VIT_15s0046g00360 Peptidase A1 domain-containing protein, Vitis vinifera

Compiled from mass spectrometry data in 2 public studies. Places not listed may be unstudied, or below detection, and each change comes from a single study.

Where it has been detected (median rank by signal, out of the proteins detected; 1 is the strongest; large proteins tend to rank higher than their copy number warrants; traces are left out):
berry mesocarp	#320 of 1400 (1 study)
leaf petiole (Vitis vinifera with Grapevine red blotch virus)	#710 of 4000 (1 study)
leaf petiole	#960 of 3900 (1 study)

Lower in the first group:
veraison vs pre-veraison — berry mesocarp of Niagara Rosada grapevine — 10× (n=3)
post-veraison vs pre-veraison — berry mesocarp of Niagara Rosada grapevine — 18× (n=3)
post-veraison vs veraison — berry mesocarp of Niagara Rosada grapevine — 1.7× (n=3)